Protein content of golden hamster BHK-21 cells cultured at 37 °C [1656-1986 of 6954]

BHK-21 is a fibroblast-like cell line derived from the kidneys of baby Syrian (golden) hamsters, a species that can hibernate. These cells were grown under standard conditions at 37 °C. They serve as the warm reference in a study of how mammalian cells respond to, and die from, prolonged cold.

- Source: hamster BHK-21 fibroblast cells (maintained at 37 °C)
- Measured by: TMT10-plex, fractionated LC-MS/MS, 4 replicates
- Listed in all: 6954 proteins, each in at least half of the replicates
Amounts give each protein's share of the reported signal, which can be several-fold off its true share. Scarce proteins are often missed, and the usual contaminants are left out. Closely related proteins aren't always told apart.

- Ufd1 Ubiquitin recognition factor in ER-associated degradation protein 1 isoform X2: 0.014%
- Stxbp1 Syntaxin-binding protein 1: 0.014%
- Hspa13 Heat shock 70 kDa protein 13: 0.014%
- Nln Neurolysin mitochondrial: 0.014%
- Sel1l protein sel-1 homolog 1 precursor: 0.014%
- Ppp3ca Serine/threonine-protein phosphatase: 0.014%
- Banf1 Barrier-to-autointegration factor: 0.014%
- Atxn2 Ataxin-2 isoform X2: 0.014%
- Ppme1 Protein phosphatase methylesterase 1: 0.014%
- Pi4k2a Phosphatidylinositol 4-kinase type 2: 0.014%
- Sacs Sacsin isoform X2: 0.014%
- Dnajb1 DnaJ homolog subfamily B member 1: 0.014%
- Aasdhppt L-aminoadipate-semialdehyde dehydrogenase-phosphopantetheinyl transferase: 0.014%
- Strn Striatin isoform X1: 0.014%
- Tbl2 Transducin beta-like protein 2: 0.014%
- Rnpep Aminopeptidase B: 0.014%
- Gja1 Gap junction protein: 0.014%
- Exoc5 Exocyst complex component 5: 0.014%
- Vps36 Vacuolar protein-sorting-associated protein 36: 0.014%
- Wdr75 WD repeat-containing protein 75: 0.014%
- Gys1 Glycogen [starch] synthase: 0.014%
- Klhl41 Kelch-like protein 41: 0.014%
- Sumo1 Small ubiquitin-related modifier: 0.014%
- Dbnl Drebrin-like protein: 0.014%
- Tbcc Tubulin-specific chaperone C: 0.014%
- Larp4 La-related protein 4: 0.014%
- Ddx10 ATP-dependent RNA helicase: 0.014%
- Tmsb10 Thymosin beta: 0.014%
- Ykt6 Synaptobrevin homolog YKT6: 0.014%
- Prkaa1 Acetyl-CoA carboxylase kinase: 0.014%
- Ndufs7 NADH dehydrogenase [ubiquinone] iron-sulfur protein 7 mitochondrial: 0.014%
- Dnajc2 DnaJ homolog subfamily C member 2: 0.014%
- LOC101835403 Nucleolar protein 14-like: 0.014%
- Atp8a1 Phospholipid-transporting ATPase: 0.014%
- Tbc1d9b TBC1 domain family member 9B isoform X2: 0.014%
- Gapvd1 GTPase-activating protein and VPS9 domain-containing protein 1 isoform X4: 0.014%
- Pno1 RNA-binding protein PNO1: 0.014%
- Atp6ap1 V-type proton ATPase subunit S1: 0.014%
- Arfgap2 ADP-ribosylation factor GTPase-activating protein 2: 0.014%
- Cdc27 Cell division cycle protein 27 homolog: 0.014%
- Mcts1 Malignant T-cell-amplified sequence: 0.014%
- Tubgcp2 Gamma-tubulin complex component: 0.014%
- LOC101825201 Holocytochrome c-type synthase: 0.014%
- Snrpa1 U2 small nuclear ribonucleoprotein A' isoform X1: 0.014%
- Pak1ip1 P21-activated protein kinase-interacting protein 1: 0.014%
- LOC101833993 Nucleolysin TIAR: 0.014%
- Rbm19 Probable RNA-binding protein 19: 0.014%
- Srpk1 non-specific serine/threonine protein kinase: 0.014%
- Dctn4 Dynactin subunit 4: 0.014%
- Larp4b La-related protein 4B isoform X2: 0.014%
- Xrcc5 X-ray repair cross-complementing protein 5 isoform X1: 0.014%
- Acbd3 Golgi resident protein GCP60: 0.014%
- Rpl11 Large ribosomal subunit protein uL5: 0.014%
- Eif2b3 Translation initiation factor eIF2B subunit gamma: 0.014%
- Ap3m1 AP-3 complex subunit mu-1: 0.014%
- Gapdhs Glyceraldehyde-3-phosphate dehydrogenase: 0.014%
- Esd S-formylglutathione hydrolase: 0.014%
- Tmod3 Tropomodulin-3: 0.014%
- Purb Transcriptional activator protein Pur-beta: 0.014%
- Ppif Peptidyl-prolyl cis-trans isomerase: 0.014%
- Ube4b Ubiquitin conjugation factor E4: 0.014%
- Rpl14 Large ribosomal subunit protein eL14: 0.014%
- Ssr4 Translocon-associated protein subunit delta: 0.014%
- Vps45 Vacuolar protein sorting-associated protein 45 isoform X2: 0.014%
- Supv3l1 ATP-dependent RNA helicase SUPV3L1 mitochondrial: 0.014%
- Ncstn Nicastrin: 0.014%
- Fxr2 Fragile X mental retardation syndrome-related protein 2: 0.014%
- Thumpd3 THUMP domain-containing protein 3: 0.014%
- Usp8 ubiquitinyl hydrolase 1: 0.014%
- Snrpb2 U2 small nuclear ribonucleoprotein B'': 0.014%
- Xab2 Pre-mRNA-splicing factor SYF1: 0.014%
- Las1l Ribosomal biogenesis protein LAS1L isoform X2: 0.014%
- Smc5 Structural maintenance of chromosomes protein 5: 0.014%
- Dido1 Death-inducer obliterator 1: 0.014%
- Arhgap12 Rho GTPase-activating protein 12 isoform X1: 0.014%
- Tmf1 TATA element modulatory factor: 0.014%
- Ndc80 Kinetochore protein NDC80: 0.014%
- Eif4h Eukaryotic translation initiation factor 4H: 0.014%
- Gipc1 PDZ domain-containing protein GIPC1: 0.014%
- Crtap Cartilage-associated protein: 0.014%
- Lama2 Laminin subunit alpha-2 isoform X2: 0.014%
- Dnase2 Deoxyribonuclease-2-alpha: 0.014%
- Thada tRNA (32-2'-O)-methyltransferase regulator THADA: 0.014%
- Dhcr7 7-dehydrocholesterol reductase: 0.014%
- Sdf2 Stromal cell-derived factor 2: 0.014%
- Skiv2l Helicase SKI2W isoform X5: 0.013%
- Phkb Phosphorylase b kinase regulatory subunit: 0.013%
- Wdr26 WD repeat-containing protein 26: 0.013%
- Akap8 A-kinase anchor protein 8: 0.013%
- Acot9 Acyl-coenzyme A thioesterase 9 mitochondrial isoform X5: 0.013%
- Rexo4 RNA exonuclease 4: 0.013%
- Scamp3 Secretory carrier-associated membrane protein: 0.013%
- Lemd3 Inner nuclear membrane protein Man1: 0.013%
- Nit2 Omega-amidase NIT2: 0.013%
- Elp2 Elongator complex protein 2: 0.013%
- Pop1 Ribonucleases P/MRP protein subunit POP1: 0.013%
- Rad21 Double-strand-break repair protein rad21 homolog: 0.013%
- Ahcyl2 Adenosylhomocysteinase: 0.013%
- Mrps15 Small ribosomal subunit protein uS15m: 0.013%
- Irf2bpl Interferon regulatory factor 2-binding protein-like: 0.013%
- LOC101837114 Histone H2A: 0.013%
- Arpc4 Actin-related protein 2/3 complex subunit 4: 0.013%
- Mvd Diphosphomevalonate decarboxylase: 0.013%
- Slirp SRA stem-loop-interacting RNA-binding protein mitochondrial: 0.013%
- Rab35 Ras-related protein Rab-35 isoform X1: 0.013%
- B2m Beta-2-microglobulin: 0.013%
- Ube3c HECT-type E3 ubiquitin transferase: 0.013%
- Tspan7 Tetraspanin: 0.013%
- Adrm1 Proteasomal ubiquitin receptor ADRM1: 0.013%
- Exoc2 Exocyst complex component 2: 0.013%
- Mrpl1 Large ribosomal subunit protein uL1m: 0.013%
- Aldh3a2 Aldehyde dehydrogenase: 0.013%
- Tomm34 Mitochondrial import receptor subunit TOM34: 0.013%
- Fndc3a Fibronectin type-III domain-containing protein 3A: 0.013%
- Cnot3 CCR4-NOT transcription complex subunit 3 isoform X3: 0.013%
- Gatad2a transcriptional repressor p66-alpha: 0.013%
- Ppt1 Palmitoyl-protein thioesterase 1: 0.013%
- Cdc40 Pre-mRNA-processing factor 17: 0.013%
- Trappc8 Trafficking protein particle complex subunit 8 isoform X2: 0.013%
- Acy1 N-acyl-aliphatic-L-amino acid amidohydrolase: 0.013%
- Tns1 Tensin-1 isoform X5: 0.013%
- Hprt1 Hypoxanthine phosphoribosyltransferase: 0.013%
- Clasp1 CLIP-associating protein 1 isoform X20: 0.013%
- LOC101839974 Cytochrome b-c1 complex subunit Rieske mitochondrial: 0.013%
- LOC101844095 Nucleolar protein 6: 0.013%
- Calcoco2 Calcium-binding and coiled-coil domain-containing protein 2: 0.013%
- Mrpl53 Large ribosomal subunit protein mL53: 0.013%
- Eif2d Eukaryotic translation initiation factor 2D: 0.013%
- Srsf10 Serine/arginine-rich splicing factor 10 isoform X2: 0.013%
- Utp4 U3 small nucleolar RNA-associated protein 4 homolog: 0.013%
- Abcf3 ATP-binding cassette sub-family F member 3 isoform X1: 0.013%
- Hspb1 Heat shock protein beta-1: 0.013%
- Pmm2 Phosphomannomutase: 0.013%
- Bysl Bystin: 0.013%
- Nid2 Nidogen-2: 0.013%
- Dnajc19 Mitochondrial import inner membrane translocase subunit TIM14: 0.013%
- Ubxn1 UBX domain-containing protein 1: 0.013%
- Maip1 M-AAA protease-interacting protein 1 mitochondrial: 0.013%
- Papola Poly(A) polymerase: 0.013%
- Ddx41 RNA helicase: 0.013%
- Gstk1 Glutathione S-transferase kappa: 0.013%
- Rnf213 E3 ubiquitin-protein ligase RNF213 isoform X2: 0.013%
- Ddx51 ATP-dependent RNA helicase: 0.013%
- Thoc1 THO complex subunit 1: 0.013%
- Rabgap1 Rab GTPase-activating protein 1 isoform X1: 0.013%
- Bcl2l13 Bcl-2-like protein 13 isoform X2: 0.013%
- Chd3 DNA helicase: 0.013%
- Plcg1 1-phosphatidylinositol 4 5-bisphosphate phosphodiesterase gamma: 0.013%
- Rbm27 RNA-binding protein 27 isoform X3: 0.013%
- Mrpl2 Large ribosomal subunit protein uL2: 0.013%
- Rcl1 RNA 3'-terminal phosphate cyclase-like protein: 0.013%
- Sfxn3 Sidoreflexin: 0.013%
- Bckdha 2-oxoisovalerate dehydrogenase subunit alpha: 0.013%
- Anapc5 Anaphase-promoting complex subunit 5: 0.013%
- Pcbp2 Poly(RC)-binding protein 2: 0.013%
- Kif20a Kinesin-like protein: 0.013%
- Vps33a Vacuolar protein sorting-associated protein 33A: 0.013%
- Smg1 non-specific serine/threonine protein kinase: 0.013%
- Them6 Protein THEM6: 0.013%
- Lsg1 Large subunit GTPase 1 homolog: 0.013%
- Abcb7 Iron-sulfur clusters transporter ABCB7 mitochondrial: 0.013%
- Mov10 RNA helicase: 0.013%
- Rpl35 Large ribosomal subunit protein uL29: 0.013%
- Pgrmc2 Membrane-associated progesterone receptor component 2: 0.013%
- Prmt3 Protein arginine N-methyltransferase 3: 0.013%
- Poldip3 Polymerase delta-interacting protein 3: 0.013%
- Mrpl13 39S ribosomal protein L13 mitochondrial: 0.013%
- Prpf31 U4/U6 small nuclear ribonucleoprotein Prp31: 0.013%
- Ltn1 E3 ubiquitin-protein ligase listerin: 0.013%
- Mycbp c-Myc-binding protein: 0.013%
- Ptcd2 Pentatricopeptide repeat-containing protein 2 mitochondrial: 0.013%
- Pgrmc1 Membrane-associated progesterone receptor component 1: 0.013%
- Wapl Wings apart-like protein homolog: 0.013%
- Exoc4 Exocyst complex component Sec8: 0.013%
- Srsf7 Serine/arginine-rich splicing factor 7 isoform X2: 0.013%
- Cpsf7 Cleavage and polyadenylation specificity factor subunit 7 isoform X2: 0.013%
- Wdr48 WD repeat-containing protein 48: 0.013%
- Seh1l Nucleoporin SEH1: 0.013%
- Pin1 Peptidyl-prolyl cis-trans isomerase: 0.013%
- Erh Enhancer of rudimentary homolog: 0.013%
- Atp7a P-type Cu(+) transporter: 0.013%
- Znf512 Zinc finger protein 512: 0.013%
- Tiprl TIP41-like protein: 0.013%
- Pum2 Pumilio homolog 2 isoform X2: 0.013%
- Rap1gds1 rap1 GTPase-GDP dissociation stimulator 1: 0.013%
- Vps39 Vam6/Vps39-like protein isoform X2: 0.013%
- Dnajc1 DnaJ homolog subfamily C member 1: 0.013%
- Polr1b DNA-directed RNA polymerase subunit beta: 0.013%
- Anapc7 Anaphase-promoting complex subunit 7: 0.013%
- Ccdc134 Coiled-coil domain-containing protein 134: 0.013%
- Dcps m7GpppX diphosphatase: 0.013%
- Pelp1 Proline- glutamic acid- and leucine-rich protein 1: 0.013%
- LOC110341366 Cytochrome c oxidase subunit 6C: 0.013%
- Abhd10 Palmitoyl-protein thioesterase ABHD10 mitochondrial: 0.013%
- Pitpnb Phosphatidylinositol transfer protein beta isoform: 0.013%
- Nt5c3b 5'-nucleotidase: 0.013%
- Pdhx Dihydrolipoamide acetyltransferase component of pyruvate dehydrogenase complex: 0.013%
- Urb2 Unhealthy ribosome biogenesis protein 2 homolog: 0.013%
- Gna13 Guanine nucleotide-binding protein subunit alpha-13: 0.013%
- LOC101843384 Guanine nucleotide-binding protein G(I)/G(S)/G(T) subunit beta-1: 0.013%
- Serpinf1 pigment epithelium-derived factor: 0.012%
- Sgta Small glutamine-rich tetratricopeptide repeat-containing protein alpha isoform X1: 0.012%
- Cnot10 CCR4-NOT transcription complex subunit 10: 0.012%
- Uchl3 Ubiquitin carboxyl-terminal hydrolase: 0.012%
- Tspan3 Tetraspanin: 0.012%
- Ugcg ceramide glucosyltransferase: 0.012%
- Bmpr2 receptor protein serine/threonine kinase: 0.012%
- LOC110342821 Small ribosomal subunit protein uS10: 0.012%
- Wls Protein wntless homolog: 0.012%
- Guk1 guanylate kinase: 0.012%
- Tmed9 Transmembrane emp24 domain-containing protein 9: 0.012%
- Zcchc8 Zinc finger CCHC domain-containing protein 8: 0.012%
- Capza1 F-actin-capping protein subunit alpha: 0.012%
- Pik3r4 non-specific serine/threonine protein kinase: 0.012%
- Antxr2 Anthrax toxin receptor: 0.012%
- Prkar2a cAMP-dependent protein kinase type II-alpha regulatory subunit: 0.012%
- Ewsr1 RNA-binding protein EWS: 0.012%
- Noc4l Nucleolar complex protein 4 homolog: 0.012%
- Triobp TRIO and F-actin-binding protein isoform X1: 0.012%
- Fcf1 rRNA-processing protein FCF1 homolog: 0.012%
- Vps29 Vacuolar protein sorting-associated protein 29: 0.012%
- Pdia5 Protein disulfide-isomerase A5: 0.012%
- Itpa Inosine triphosphate pyrophosphatase: 0.012%
- Qsox2 Sulfhydryl oxidase: 0.012%
- Ptpn1 Tyrosine-protein phosphatase non-receptor type: 0.012%
- Erlin1 Erlin: 0.012%
- Gss Glutathione synthetase: 0.012%
- Dut Deoxyuridine 5'-triphosphate nucleotidohydrolase: 0.012%
- Mrps5 Small ribosomal subunit protein uS5m: 0.012%
- Pald1 Paladin: 0.012%
- Mecp2 Methyl-CpG-binding protein 2: 0.012%
- Cpsf2 Cleavage and polyadenylation specificity factor subunit 2: 0.012%
- Tomm22 Mitochondrial import receptor subunit TOM22 homolog: 0.012%
- Rpap3 RNA polymerase II-associated protein 3: 0.012%
- LOC101824409 ATP-binding cassette sub-family A member 3: 0.012%
- Arpc3 Actin-related protein 2/3 complex subunit 3: 0.012%
- Srsf4 Serine/arginine-rich splicing factor 4: 0.012%
- Tppp3 Tubulin polymerization-promoting protein family member 3: 0.012%
- Fam114a2 Protein FAM114A2 isoform X3: 0.012%
- Fkbp14 peptidylprolyl isomerase: 0.012%
- Aldh16a1 Aldehyde dehydrogenase family 16 member A1: 0.012%
- Tpp1 Tripeptidyl-peptidase 1: 0.012%
- Dnajc5 DnaJ homolog subfamily C member 5: 0.012%
- Gng5 Guanine nucleotide-binding protein subunit gamma: 0.012%
- Pc Pyruvate carboxylase: 0.012%
- Memo1 Protein MEMO1: 0.012%
- Mrpl9 Large ribosomal subunit protein bL9m: 0.012%
- Trmt5 tRNA (guanine(37)-N1)-methyltransferase: 0.012%
- Cwc27 Spliceosome-associated protein CWC27 homolog: 0.012%
- Tmem30a Cell cycle control protein 50A: 0.012%
- Wdr44 WD repeat-containing protein 44: 0.012%
- Dis3l2 DIS3-like exonuclease 2: 0.012%
- Lamp1 Lysosome-associated membrane glycoprotein 1: 0.012%
- LOC101832091 Cytochrome c1 heme protein mitochondrial: 0.012%
- Rps28 Small ribosomal subunit protein eS28: 0.012%
- Abhd11 sn-1-specific diacylglycerol lipase ABHD11: 0.012%
- Ints3 Integrator complex subunit 3: 0.012%
- Prkci Protein kinase C: 0.012%
- Ipo11 Importin-11: 0.012%
- Rer1 Protein RER1: 0.012%
- Piezo1 Piezo-type mechanosensitive ion channel component 1 isoform X3: 0.012%
- Ubap2 Ubiquitin-associated protein 2: 0.012%
- Phf5a PHD finger-like domain-containing protein 5A: 0.012%
- Baz2a bromodomain adjacent to zinc finger domain protein 2A: 0.012%
- Wasl Neural Wiskott-Aldrich syndrome protein: 0.012%
- Msi2 RNA-binding protein Musashi homolog 2 isoform X3: 0.012%
- Vac14 Protein VAC14 homolog: 0.012%
- LOC101834613 Large ribosomal subunit protein mL49: 0.012%
- Snx4 Sorting nexin-4: 0.012%
- LOC101829715 Glutathione S-transferase: 0.012%
- Ehbp1l1 EH domain-binding protein 1-like protein 1 isoform X2: 0.012%
- LOC101830584 DNA topoisomerase 2-alpha: 0.012%
- Ptpn12 Tyrosine-protein phosphatase non-receptor type 12: 0.012%
- Ubr5 E3 ubiquitin-protein ligase UBR5 isoform X2: 0.012%
- Tbca Tubulin-specific chaperone A: 0.012%
- Cog3 Conserved oligomeric Golgi complex subunit 3: 0.012%
- Arhgef7 Rho guanine nucleotide exchange factor 7 isoform X7: 0.012%
- Washc1 WASH complex subunit 1 isoform X2: 0.012%
- Actr10 Actin-related protein 10: 0.012%
- Pqbp1 Polyglutamine-binding protein 1: 0.012%
- Xrcc1 DNA repair protein XRCC1: 0.012%
- Cpsf3 Cleavage and polyadenylation specificity factor subunit 3: 0.012%
- Msto1 Protein misato homolog 1: 0.012%
- Gorasp2 Golgi reassembly-stacking protein 2 isoform X2: 0.012%
- Psme2 Proteasome activator complex subunit 2: 0.012%
- Kif2a Kinesin-like protein: 0.012%
- Rp2 Protein XRP2: 0.012%
- Aatf Protein AATF: 0.012%
- Sntb2 Beta-2-syntrophin: 0.012%
- Smarcd2 SWI/SNF-related matrix-associated actin-dependent regulator of chromatin subfamily D member 2: 0.012%
- Sdad1 Protein SDA1: 0.012%
- Smpdl3b Acid sphingomyelinase-like phosphodiesterase: 0.012%
- LOC101833108 Dehydrogenase/reductase SDR family member 4: 0.012%
- Rbbp7 Histone-binding protein RBBP7: 0.012%
- Nup62 Nuclear pore glycoprotein p62: 0.012%
- Znhit6 Box C/D snoRNA protein 1: 0.012%
- Vta1 Vacuolar protein sorting-associated protein VTA1 homolog: 0.012%
- Mrpl28 Large ribosomal subunit protein bL28m: 0.012%
- Mettl3 mRNA m(6)A methyltransferase: 0.012%
- Eps8 Epidermal growth factor receptor kinase substrate 8: 0.012%
- Ltbp1 Latent-transforming growth factor beta-binding protein 1 isoform X8: 0.012%
- Ybx1 Y-box-binding protein 1: 0.012%
- Rps26 40S ribosomal protein S26: 0.012%
- Arf4 ADP-ribosylation factor: 0.012%
- Srek1 Splicing regulatory glutamine/lysine-rich protein 1 isoform X1: 0.012%
- Smc6 Structural maintenance of chromosomes protein 6 isoform X1: 0.012%
- Cenpv Centromere protein V: 0.012%
- Dhx38 RNA helicase: 0.012%
- Son Protein SON: 0.012%
- Wdr61 Superkiller complex protein 8: 0.012%
- Dennd4c DENN domain-containing protein 4C isoform X2: 0.012%
- Rab8a Ras-related protein Rab-8A: 0.012%
- Sec23b Protein transport protein SEC23: 0.012%
- Glyr1 Cytokine-like nuclear factor N-PAC: 0.012%
- Nfkb2 Nuclear factor NF-kappa-B p100 subunit isoform X2: 0.012%
- Wdr36 WD repeat-containing protein 36 isoform X2: 0.012%
- Dpp7 Dipeptidyl peptidase 2: 0.012%
- Lgals8 Galectin: 0.012%
- Prdx5 Peroxiredoxin-5: 0.011%
- Clptm1 Cleft lip and palate transmembrane protein 1: 0.011%
- B3glct Beta-1 3-glucosyltransferase: 0.011%
- Vps26b Vacuolar protein sorting-associated protein 26B: 0.011%
- Ranbp3 Ran-binding protein 3 isoform X1: 0.011%
- Fam107b Protein FAM107B isoform X1: 0.011%
- Timm21 Mitochondrial import inner membrane translocase subunit Tim21: 0.011%
- Rbm22 Pre-mRNA-splicing factor RBM22: 0.011%
- Anapc2 Anaphase-promoting complex subunit 2: 0.011%
- Ehd1 EH domain-containing protein 1: 0.011%
- Paf1 RNA polymerase II-associated factor 1 homolog: 0.011%
- Rrp1 Ribosomal RNA processing protein 1 homolog A: 0.011%
- LOC101825376 uncharacterized protein LOC101825376: 0.011%